## TXN2 – Thioredoxin domain-containing protein in Gallus gallus

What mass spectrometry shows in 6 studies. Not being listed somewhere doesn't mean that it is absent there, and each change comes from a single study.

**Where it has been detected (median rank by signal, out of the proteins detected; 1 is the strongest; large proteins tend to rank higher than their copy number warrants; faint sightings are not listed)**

* midbrain [rank 1900 of 5800 (1 study)]
* liver [rank 1900 of 5300 (1 study)]
* DT40 cells [rank 3300 of 6100 (1 study)]
* brain [rank 3700 of 6300 (1 study)]
* chondrogenic micromass culture [rank 4100 of 5900 (1 study)]

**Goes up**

* day 15 vs day 1 of chondrogenic culture [chondrogenic micromass cultures from chicken embryonic limb bud chondroprogenitor cells]: 1.6-fold (n=3)

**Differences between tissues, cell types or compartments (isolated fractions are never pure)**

* migrasomes (trypsin) vs cell body [Gallus gallus embryo cells]: 1.6-fold higher (n=2)